Ethylparaben

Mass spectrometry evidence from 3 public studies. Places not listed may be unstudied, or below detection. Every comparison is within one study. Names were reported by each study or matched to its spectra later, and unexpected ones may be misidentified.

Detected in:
- blood serum (Homo sapiens)  1 study
- blood plasma (Homo sapiens)  1 study
- fruit (Prunus armeniaca)  1 study